# Asap2 ArfGAP with SH3 domain, ankyrin repeat and PH domain 2, Rattus norvegicus

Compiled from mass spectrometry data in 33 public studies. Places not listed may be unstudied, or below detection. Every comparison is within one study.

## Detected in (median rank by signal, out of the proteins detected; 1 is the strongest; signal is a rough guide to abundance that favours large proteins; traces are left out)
  atrial cardiomyocytes [#190 of 4400 (1 study)]
  submandibular gland [#420 of 4700 (1 study)]
  neurointermediate lobe of pituitary [#1600 of 7400 (2 studies, 1600 to 1700)]
  heart left ventricle [#1200 of 3600 (2 studies, 570 to 1900)]
  heart [#1900 of 6400 (3 studies, 500 to 2600)]
  medial prefrontal cortex [#1900 of 4500 (1 study)]
  right ventricle [#2100 of 5300 (1 study)]
  left ventricle [#2100 of 5400 (1 study)]
  hippocampus [#2400 of 5200 (6 studies, 1700 to 3100)]
  left atrium [#2500 of 5600 (1 study)]
  right atrium [#2500 of 5700 (1 study)]
  brain [#2200 of 3900 (3 studies, 1200 to 3000)]
  cerebellum molecular layer [#2800 of 5100 (1 study)]
  frontal cortex [#3000 of 5800 (2 studies, 2300 to 3800)]
  cardiomyocytes [#3000 of 5500 (1 study)]
  cerebral cortex [#2600 of 3900 (1 study)]
  cerebellar white matter [#3200 of 4900 (1 study)]
  INS-1E cells [#4600 of 10000 (1 study)]
  spinal cord [#3800 of 6700 (2 studies, 3400 to 4200)]
  trigeminal ganglion [#3300 of 4800 (1 study)]
  primitive heart tube [#4200 of 7100 (1 study)]
  glomerulus [#4300 of 6200 (1 study)]
  heart primordium [#4700 of 7200 (1 study)]

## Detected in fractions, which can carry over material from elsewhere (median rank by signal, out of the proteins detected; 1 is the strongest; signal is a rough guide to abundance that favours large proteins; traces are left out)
  INS-1E cells, cytoplasm [#2000 of 6800 (1 study)]

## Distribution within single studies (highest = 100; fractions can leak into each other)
  fractions of INS-1E cells: cytoplasm 100, whole 26, nucleus 6, membranes 5

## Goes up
  membrane-enriched fraction of rat L6 myoblast cell line differentiated into myotubes | 3 days of differentiation vs undifferentiated myoblasts | 1.7-fold (n=3)
  membrane-enriched fraction of rat L6 myoblast cell line differentiated into myotubes | 7-day myotubes vs undifferentiated myoblasts | 2.1-fold (n=3)

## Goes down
  neonatal rat ventricular myocytes in culture | Tbx18 transduction vs GFP transduction | 1.3-fold (n=5)

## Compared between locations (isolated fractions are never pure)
  Rattus norvegicus brain | synaptic vesicle fraction vs synaptosome fraction | 2.8-fold higher (n=3)
  Rattus norvegicus INS-1E cells | cytoplasm vs total lysate | 2.8-fold higher (n=3)
  Rattus norvegicus INS-1E cells | membrane fraction vs total lysate | 6.5-fold lower (n=3)
  Rattus norvegicus INS-1E cells | nucleus vs total lysate | 4.6-fold lower (n=3)
  heart tissue of rats | right atrium vs right ventricle | 1.5-fold lower (n=3)